## CELE_Y38E10A.17 – DUF3945 domain-containing protein in Caenorhabditis elegans

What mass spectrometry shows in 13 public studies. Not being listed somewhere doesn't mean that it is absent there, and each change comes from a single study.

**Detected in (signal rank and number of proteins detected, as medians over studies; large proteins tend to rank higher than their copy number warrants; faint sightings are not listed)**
whole organism: no. 2400 of 4800 (2 studies, 2100 to 2700)
whole body: no. 2600 of 5100 (3 studies, 470 to 3500)
whole animal: no. 3100 of 5500 (2 studies, 2300 to 3900)
young adult: no. 3500 of 5400 (1 study)

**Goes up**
whole adult Caenorhabditis elegans worms fed E. coli HT115 | tif-1A RNAi vs control RNAi at adult day 12 | quantified only in tif-1A day 12 (n=5)
young adult Caenorhabditis elegans worms | vhl-1(ok161) mutant vs wild type | 6.9x (n=3)
whole 4-day-old adult Caenorhabditis elegans EG1285 unc-47p::GFP GABAergic reporter worms | 200 µg/mL silica nanoparticles vs water mock control | 2x (n=6)

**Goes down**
insoluble fraction of lysate from non-synchronized hsp-17 deletion Caenorhabditis elegans heated at 37 °C | added Hsp16.2 vs no added chaperone | 2.8x (n=4)
whole adult Caenorhabditis elegans worms fed E. coli HT115 | adult day 12 vs adult day 2, both control RNAi | quantified only in control day 2 (n=5)

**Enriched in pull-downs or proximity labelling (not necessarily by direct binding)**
TurboID proximity-labelling pull-downs from adult Caenorhabditis elegans | TurboID::PRG-1 pull-down vs TurboID::PIE-1 3'UTR control | 15x (n=3)
TurboID proximity-labelling pull-downs from adult Caenorhabditis elegans | TurboID::NPP-14 pull-down vs TurboID::PIE-1 3'UTR control | 2.8x (n=3)